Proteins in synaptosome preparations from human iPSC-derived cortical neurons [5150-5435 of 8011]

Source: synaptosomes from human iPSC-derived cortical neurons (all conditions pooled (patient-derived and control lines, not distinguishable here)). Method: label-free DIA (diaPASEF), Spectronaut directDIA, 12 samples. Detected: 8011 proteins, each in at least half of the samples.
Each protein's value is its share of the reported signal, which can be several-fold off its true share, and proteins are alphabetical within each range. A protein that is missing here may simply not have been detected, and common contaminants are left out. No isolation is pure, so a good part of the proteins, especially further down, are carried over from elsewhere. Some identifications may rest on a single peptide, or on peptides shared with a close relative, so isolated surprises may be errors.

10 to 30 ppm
Gene	Description	Known location
ACAD11	Acyl-CoA dehydrogenase family member 11	peroxisome and mitochondrion
ADAM23	Disintegrin and metalloproteinase domain-containing protein 23	cell membrane and secreted
ADCK1	AarF domain-containing protein kinase 1	mitochondrion
ADNP	Activity-dependent neuroprotector homeobox protein	nucleus and chromosome
AKAP5	A-kinase anchor protein 5	postsynaptic recycling endosome membrane and cell projection
AKT2	RAC-beta serine/threonine-protein kinase	cytoplasm and nucleus
ANAPC1	Anaphase-promoting complex subunit 1	
ANGEL2	Protein angel homolog 2	
ANO10	Anoctamin-10	cell membrane
ANXA3	Annexin A3	
AP4S1	AP-4 complex subunit sigma-1	Golgi
APAF1	Apoptotic protease-activating factor 1	cytoplasm
ARHGEF18	Rho guanine nucleotide exchange factor 18	cytoplasm and cytoskeleton
ARHGEF9	Rho guanine nucleotide exchange factor 9	cytoplasm and postsynaptic density
ARIH2	E3 ubiquitin-protein ligase ARIH2	nucleus and cytoplasm
ARMC8	Armadillo repeat-containing protein 8	nucleus and cytoplasm
AS3MT	Arsenite methyltransferase	cytoplasm and cytosol
BCCIP	BRCA2 and CDKN1A-interacting protein	nucleus and cytoplasm
BCL11A	BCL11 transcription factor A	cytoplasm and nucleus
BCL11B	B-cell lymphoma/leukemia 11B	nucleus
BCL7B	B-cell CLL/lymphoma 7 protein family member B	
BLTP2	Bridge-like lipid transfer protein family member 2	cell membrane and endoplasmic reticulum
BNIP3	BCL2/adenovirus E1B 19 kDa protein-interacting protein 3	mitochondrion
BRMS1L	Breast cancer metastasis-suppressor 1-like protein	nucleus
BTBD2	BTB/POZ domain-containing protein 2	cytoplasm
BTBD8	BTB/POZ domain-containing protein 8	cell projection and axon
C16orf87	UPF0547 protein C16orf87	
CAPG	Macrophage-capping protein	nucleus and cytoplasm
CARMIL1	F-actin-uncapping protein LRRC16A	cytoplasm and cytoskeleton
CASKIN2	Caskin-2	cytoplasm
CCDC177	Coiled-coil domain-containing protein 177	
CCSAP	Centriole, cilia and spindle-associated protein	cytoplasm and cytoskeleton
CDAN1	Codanin-1	cytoplasm and nucleus
CDC123	Translation initiation factor eIF2 assembly protein	cytoplasm
CDH6	Cadherin-6	cell membrane
CDK4	Cyclin-dependent kinase 4	cytoplasm and nucleus
CEP192	Centrosomal protein of 192 kDa	cytoplasm and cytoskeleton
CLASRP	CLK4-associating serine/arginine rich protein	nucleus
CLCN3	H(+)/Cl(-) exchange transporter 3	early endosome membrane and late endosome membrane
CMTM3	CKLF-like MARVEL transmembrane domain-containing protein 3	membrane
CNOT8	CCR4-NOT transcription complex subunit 8	cytoplasm and nucleus
COIL	Coilin	nucleus and cajal body
COL1A1	Collagen alpha-1(I) chain	secreted and extracellular space
COMTD1	Catechol O-methyltransferase domain-containing protein 1	membrane
CORO2A	Coronin-2A	
COX5A	Cytochrome c oxidase subunit 5A, mitochondrial	mitochondrion
CPD	Carboxypeptidase D	cell membrane
CSDC2	Cold shock domain-containing protein C2	nucleus and cytoplasm
CSPG5	Chondroitin sulfate proteoglycan 5	cell membrane and synaptic cell membrane
CSRP1	Cysteine and glycine-rich protein 1	nucleus
CTR9	RNA polymerase-associated protein CTR9 homolog	nucleus
CTSL	Procathepsin L	lysosome and apical cell membrane
CUL7	Cullin-7	cytoplasm and cytoskeleton
CXCR4	C-X-C chemokine receptor type 4	cell membrane and cell junction
DCUN1D5	DCN1-like protein 5	nucleus and cytoplasm
DDI2	Protein DDI1 homolog 2	cytoplasm and cytosol
DERA	Deoxyribose-phosphate aldolase	cytoplasm and cytoplasmic granule
DISP2	Protein dispatched homolog 2	membrane
DPH5	Diphthine methyl ester synthase	
DPP9	Dipeptidyl peptidase 9	cytoplasm and cytosol
EDNRB	Endothelin receptor type B	cell membrane
EHMT2	Histone-lysine N-methyltransferase EHMT2	nucleus and chromosome
EIF2B5	Translation initiation factor eIF2B subunit epsilon	cytoplasm and cytosol
ELAC2	Zinc phosphodiesterase ELAC protein 2	mitochondrion and nucleus
EPS15	Epidermal growth factor receptor substrate 15	cytoplasm and cell membrane
ERICH1	Glutamate-rich protein 1	
EXOSC7	Exosome complex component RRP42	nucleus and nucleolus
FAM120B	Constitutive coactivator of peroxisome proliferator-activated receptor gamma	nucleus
FAM169A	Soluble lamin-associated protein of 75 kDa	nucleus
FAM171A1	Protein FAM171A1	cell membrane
FAT4	Protocadherin Fat 4	membrane
FBXO30	F-box only protein 30	
FBXO42	F-box only protein 42	
FCHSD2	F-BAR and double SH3 domains protein 2	cytoplasm and cell junction
FEZ1	Fasciculation and elongation protein zeta-1	cytoplasm and cytoskeleton
FGD3	FYVE, RhoGEF and PH domain-containing protein 3	cytoplasm and cytoskeleton
FGF2	Fibroblast growth factor 2	secreted and nucleus
FGFR1	Fibroblast growth factor receptor 1	cell membrane and nucleus
FHIP2B	FHF complex subunit HOOK-interacting protein 2B	
FHL3	Four and a half LIM domains protein 3	nucleus and cytoplasm
FLRT1	Leucine-rich repeat transmembrane protein FLRT1	cell membrane and endoplasmic reticulum
FZD3	Frizzled-3	membrane and cell membrane
GABPA	GA-binding protein alpha chain	nucleus
GARNL3	GTPase-activating Rap/Ran-GAP domain-like protein 3	
GCFC2	Intron Large complex component GCFC2	nucleus and nucleoplasm
GFRA1	GDNF family receptor alpha-1	cell membrane and Golgi
GLRX	Glutaredoxin-1	cytoplasm
GNPTG	N-acetylglucosamine-1-phosphotransferase subunit gamma	secreted and Golgi
GPALPP1	GPALPP motifs-containing protein 1	
GPR180	Integral membrane protein GPR180	membrane
GRM3	Metabotropic glutamate receptor 3	cell membrane
GRM5	Metabotropic glutamate receptor 5	cell membrane
H1-0	Histone H1.0	nucleus and chromosome
H1-3	Histone H1.3	nucleus and chromosome
HACD2	Very-long-chain (3R)-3-hydroxyacyl-CoA dehydratase 2	endoplasmic reticulum
HEATR6	HEAT repeat-containing protein 6	
HLA-H	Putative HLA class I histocompatibility antigen, alpha chain H	cell membrane
IGFBP7	Insulin-like growth factor-binding protein 7	secreted
IMPACT	Protein IMPACT	cytoplasm
INPP5E	Phosphatidylinositol polyphosphate 5-phosphatase type IV	cytoplasm and cytoskeleton
INSIG2	Insulin-induced gene 2 protein	endoplasmic reticulum
IP6K1	Inositol hexakisphosphate kinase 1	cytoplasm and nucleus
IPO4	Importin-4	cytoplasm and nucleus
KCNN3	Small conductance calcium-activated potassium channel protein 3	cell membrane and cytoplasm
KDELR1	ER lumen protein-retaining receptor 1	Golgi and cytoplasmic vesicle
KIAA1549L	UPF0606 protein KIAA1549L	membrane
KLHL42	Kelch-like protein 42	cytoplasm and cytoskeleton
KNOP1	Lysine-rich nucleolar protein 1	nucleus and nucleolus
LDB1	LIM domain-binding protein 1	nucleus
LEO1	RNA polymerase-associated protein LEO1	nucleus
LGMN	Legumain	lysosome
LLPH	Protein LLP homolog	nucleus and nucleolus
LONP2	Lon protease homolog 2, peroxisomal	peroxisome
LPAR1	Lysophosphatidic acid receptor 1	cell surface and cell membrane
LPGAT1	Acyl-CoA:lysophosphatidylglycerol acyltransferase 1	endoplasmic reticulum
LPIN1	Phosphatidate phosphatase LPIN1	cytoplasm and cytosol
LRBA	Lipopolysaccharide-responsive and beige-like anchor protein	cell membrane and endoplasmic reticulum
LRCH3	DISP complex protein LRCH3	cytoplasm
LRRTM3	Leucine-rich repeat transmembrane neuronal protein 3	cell membrane and postsynaptic cell membrane
LSM1	U6 snRNA-associated Sm-like protein LSm1	cytoplasm and p-body
LZIC	Protein LZIC	
LZTS1	Leucine zipper putative tumor suppressor 1	cytoplasm and cell membrane
MACIR	Macrophage immunometabolism regulator	cytoplasm and cell projection
MAGT1	Dolichyl-diphosphooligosaccharide--protein glycosyltransferase subunit MAGT1	cell membrane and endoplasmic reticulum
MAML1	Mastermind-like protein 1	nucleus
MAP2K5	Dual specificity mitogen-activated protein kinase kinase 5	
MAP7	Ensconsin	cytoplasm and perinuclear region
MAPK11	Mitogen-activated protein kinase 11	cytoplasm and nucleus
MAPK8IP2	C-Jun-amino-terminal kinase-interacting protein 2	cytoplasm
MBOAT2	Membrane-bound glycerophospholipid O-acyltransferase 2	endoplasmic reticulum
MCF2L	Guanine nucleotide exchange factor DBS	cytoplasm and cell membrane
MED20	Mediator of RNA polymerase II transcription subunit 20	nucleus
METTL14	N(6)-adenosine-methyltransferase non-catalytic subunit METTL14	nucleus
MEX3C	RNA-binding E3 ubiquitin-protein ligase MEX3C	cytoplasm and nucleus
MICU2	Calcium uptake protein 2, mitochondrial	mitochondrion
MLYCD	Malonyl-CoA decarboxylase, mitochondrial	cytoplasm and mitochondrion
MON1B	Vacuolar fusion protein MON1 homolog B	
MRPL10	Large ribosomal subunit protein uL10m	mitochondrion
MRPL46	Large ribosomal subunit protein mL46	mitochondrion
MSRB2	Methionine-R-sulfoxide reductase B2, mitochondrial	mitochondrion
MSTO1	Protein misato homolog 1	mitochondrion and cytoplasm
MTIF3	Translation initiation factor IF-3, mitochondrial	mitochondrion
MYH13	Myosin-13	cytoplasm and myofibril
MYH14	Myosin-14	
MYO9B	Unconventional myosin-IXb	cytoplasm and cell cortex
NAA35	N-alpha-acetyltransferase 35, NatC auxiliary subunit	cytoplasm
NAT10	RNA cytidine acetyltransferase	nucleus and nucleolus
NCAPG2	Condensin-2 complex subunit G2	nucleus
NDUFA3	NADH dehydrogenase [ubiquinone] 1 alpha subcomplex subunit 3	mitochondrion
NDUFAF6	NADH dehydrogenase (ubiquinone) complex I, assembly factor 6	mitochondrion and cytoplasm
NEIL2	Endonuclease 8-like 2	nucleus
NEK7	Serine/threonine-protein kinase Nek7	nucleus and cytoplasm
NGLY1	Peptide-N(4)-(N-acetyl-beta-glucosaminyl)asparagine amidase	cytoplasm
NHS	Actin remodeling regulator NHS	apical cell membrane and cell projection
NMNAT1	Nicotinamide/nicotinic acid mononucleotide adenylyltransferase 1	nucleus
NOL9	Polynucleotide 5'-hydroxyl-kinase NOL9	nucleus and nucleolus
NOPCHAP1	NOP protein chaperone 1	nucleus
NOTCH1	Neurogenic locus notch homolog protein 1	cell membrane and late endosome membrane
NPRL3	GATOR1 complex protein NPRL3	lysosome
NSUN2	RNA cytosine C(5)-methyltransferase NSUN2	nucleus and nucleolus
NUCB2	Nucleobindin-2	Golgi and membrane
NXF1	Nuclear RNA export factor 1	nucleus and nucleoplasm
OBSL1	Obscurin-like protein 1	cytoplasm and cytoskeleton
OPHN1	Oligophrenin-1	postsynapse and presynapse
ORMDL3	ORM1-like protein 3	endoplasmic reticulum
OSGEPL1	tRNA N6-adenosine threonylcarbamoyltransferase, mitochondrial	mitochondrion
PAG1	Phosphoprotein associated with glycosphingolipid-enriched microdomains 1	cell membrane
PARG	Poly(ADP-ribose) glycohydrolase	nucleus and cytoplasm
PBRM1	Protein polybromo-1	nucleus
PBX3	Pre-B-cell leukemia transcription factor 3	nucleus
PCBP3	Poly(rC)-binding protein 3	cytoplasm
PCDH9	Protocadherin-9	cell membrane
PCP4L1	Purkinje cell protein 4-like protein 1	
PDK2	[Pyruvate dehydrogenase (acetyl-transferring)] kinase isozyme 2, mitochondrial	mitochondrion
PDXK	Pyridoxal kinase	cytoplasm and cytosol
PFDN5	Prefoldin subunit 5	nucleus and cytoplasm
PGS1	CDP-diacylglycerol--glycerol-3-phosphate 3-phosphatidyltransferase, mitochondrial	mitochondrion
PHF2	Lysine-specific demethylase PHF2	nucleus and nucleolus
PHKA2	Phosphorylase b kinase regulatory subunit alpha, liver isoform	cell membrane
PIH1D1	PIH1 domain-containing protein 1	nucleus
PINX1	PIN2/TERF1-interacting telomerase inhibitor 1	nucleus and nucleolus
PLCH2	1-phosphatidylinositol 4,5-bisphosphate phosphodiesterase eta-2	cytoplasm and cell membrane
PLEKHG3	Pleckstrin homology domain-containing family G member 3	cytoplasm and cytoskeleton
POMGNT2	Protein O-linked-mannose beta-1,4-N-acetylglucosaminyltransferase 2	endoplasmic reticulum
POU3F3	POU domain, class 3, transcription factor 3	nucleus
PPP4R3A	Serine/threonine-protein phosphatase 4 regulatory subunit 3A	cytoplasm and cytoskeleton
PRKG1	cGMP-dependent protein kinase 1	cytoplasm
PRKX	cAMP-dependent protein kinase catalytic subunit PRKX	cytoplasm and nucleus
PRORP	Mitochondrial ribonuclease P catalytic subunit	mitochondrion
PRP4K	Serine/threonine-protein kinase PRP4 homolog	nucleus and chromosome
PSMG4	Proteasome assembly chaperone 4	
PWP1	Periodic tryptophan protein 1 homolog	nucleus and nucleolus
PYGO2	Pygopus homolog 2	nucleus
RABAC1	Prenylated Rab acceptor protein 1	cell membrane and cytoplasm
RAD54L2	Helicase ARIP4	nucleus
RALGPS1	Ras-specific guanine nucleotide-releasing factor RalGPS1	cytoplasm and cell membrane
REPS2	RalBP1-associated Eps domain-containing protein 2	cytoplasm
RFC4	Replication factor C subunit 4	nucleus
RFC5	Replication factor C subunit 5	nucleus
RGS6	Regulator of G-protein signaling 6	cytoplasm and cytosol
RILPL1	RILP-like protein 1	cytoplasm and cytosol
RING1	E3 ubiquitin-protein ligase RING1	nucleus
RINT1	RAD50-interacting protein 1	cytoplasm and endoplasmic reticulum
RNF31	E3 ubiquitin-protein ligase RNF31	cytoplasm
RNF40	E3 ubiquitin-protein ligase BRE1B	nucleus
ROCK1	Rho-associated protein kinase 1	cytoplasm and cytoskeleton
RSF1	Remodeling and spacing factor 1	nucleus
RSPRY1	RING finger and SPRY domain-containing protein 1	secreted
RTF2	Replication termination factor 2	chromosome
SAAL1	Protein SAAL1	nucleus
SALL2	Sal-like protein 2	nucleus
SARDH	Sarcosine dehydrogenase, mitochondrial	mitochondrion
SCRN3	Secernin-3	
SDF4	45 kDa calcium-binding protein	Golgi and cytoplasm
SDK1	Protein sidekick-1	cell membrane and synapse
SEC14L2	SEC14-like protein 2	cytoplasm and nucleus
SEMA3A	Semaphorin-3A	secreted
SEMA6B	Semaphorin-6B	cell membrane
SEPSECS	O-phosphoseryl-tRNA(Sec) selenium transferase	cytoplasm
SEZ6	Seizure protein 6 homolog	cell membrane
SH3PXD2A	SH3 and PX domain-containing protein 2A	cytoplasm and cell projection
SIPA1L1	Signal-induced proliferation-associated 1-like protein 1	cytoplasm and cytoskeleton
SIPA1L2	Signal-induced proliferation-associated 1-like protein 2	
SLC12A6	Solute carrier family 12 member 6	cell membrane and basolateral cell membrane
SLC25A15	Mitochondrial ornithine transporter 1	mitochondrion
SLC25A16	Solute carrier family 25 member 16	mitochondrion
SLC25A40	Mitochondrial glutathione transporter SLC25A40	mitochondrion
SLC25A53	Solute carrier family 25 member 53	mitochondrion
SLC4A3	Anion exchange protein 3	cell membrane
SLITRK2	SLIT and NTRK-like protein 2	membrane and cell membrane
SMCR8	Guanine nucleotide exchange protein SMCR8	cytoplasm and nucleus
SMG6	Telomerase-binding protein EST1A	nucleus and nucleolus
SPECC1	Cytospin-B	nucleus and membrane
SPRY2	Protein sprouty homolog 2	cytoplasm and cytoskeleton
SRRM4	Serine/arginine repetitive matrix protein 4	nucleus
SS18L1	Calcium-responsive transactivator	nucleus and chromosome
STX2	Syntaxin-2	membrane
SUMO3	Small ubiquitin-related modifier 3	cytoplasm and nucleus
SURF6	Surfeit locus protein 6	nucleus and nucleoplasm
SYNRG	Synergin gamma	cytoplasm and Golgi
TBC1D16	TBC1 domain family member 16	
TBC1D22A	TBC1 domain family member 22A	
TBPL1	TATA box-binding protein-like 1	cytoplasm and nucleus
TCP11L1	T-complex protein 11-like protein 1	
THAP4	Peroxynitrite isomerase THAP4	cytoplasm and nucleus
THOC7	THO complex subunit 7	cytoplasm and nucleus
THUMPD3	tRNA (guanine(6)-N(2))-methyltransferase THUMP3	cytoplasm
TK2	Thymidine kinase 2, mitochondrial	mitochondrion
TMEM132E	Transmembrane protein 132E	membrane
TMEM219	Insulin-like growth factor-binding protein 3 receptor	cell membrane
TMEM222	Transmembrane protein 222	membrane and cell projection
TMEM259	Membralin	endoplasmic reticulum
TMEM50B	Transmembrane protein 50B	endoplasmic reticulum and Golgi
TMEM68	DGAT1/2-independent enzyme synthesizing storage lipids	endoplasmic reticulum
TNRC6C	Trinucleotide repeat-containing gene 6C protein	
TRAF7	E3 ubiquitin-protein ligase TRAF7	cytoplasmic vesicle and cytoplasm
TRAPPC8	Trafficking protein particle complex subunit 8	Golgi
TRIM32	E3 ubiquitin-protein ligase TRIM32	cytoplasm and mitochondrion
TRIM41	E3 ubiquitin-protein ligase TRIM41	cytoplasm and nucleus
TRIP6	Thyroid receptor-interacting protein 6	cytoplasm and cytoskeleton
TTC4	Tetratricopeptide repeat protein 4	nucleus and nucleoplasm
TXN2	Thioredoxin, mitochondrial	mitochondrion
UBASH3B	Ubiquitin-associated and SH3 domain-containing protein B	cytoplasm and nucleus
UBR5	E3 ubiquitin-protein ligase UBR5	nucleus and cytoplasm
UBTD2	Ubiquitin domain-containing protein 2	cytoplasm
UCKL1	Uridine-cytidine kinase-like 1	cytoplasm and nucleus
ULK3	Serine/threonine-protein kinase ULK3	cytoplasm
USE1	Vesicle transport protein USE1	endoplasmic reticulum
USF1	Upstream stimulatory factor 1	nucleus
USP6NL	USP6 N-terminal-like protein	Golgi and cytoplasmic vesicle
VLDLR	Very low-density lipoprotein receptor	cell membrane and membrane
WDR41	WD repeat-containing protein 41	cytoplasm
WDR70	WD repeat-containing protein 70	
WWOX	WW domain-containing oxidoreductase	cytoplasm and nucleus
YME1L1	ATP-dependent zinc metalloprotease YME1L1	mitochondrion
ZC3H11A	Zinc finger CCCH domain-containing protein 11A	nucleus
ZDHHC13	Palmitoyltransferase ZDHHC13	Golgi and cytoplasmic vesicle membrane
ZFYVE16	Zinc finger FYVE domain-containing protein 16	cytoplasm and early endosome membrane
ZFYVE21	Zinc finger FYVE domain-containing protein 21	cell junction and focal adhesion
ZFYVE27	Protrudin	recycling endosome membrane and endoplasmic reticulum
ZHX2	Zinc fingers and homeoboxes protein 2	nucleus
ZMAT3	Zinc finger matrin-type protein 3	nucleus and nucleolus
ZNF451	E3 SUMO-protein ligase ZNF451	nucleus and pml body
ZNF830	Zinc finger protein 830	nucleus and chromosome
ZNG1A	Zinc-regulated GTPase metalloprotein activator 1A	nucleus
ZSCAN26	Zinc finger and SCAN domain-containing protein 26	nucleus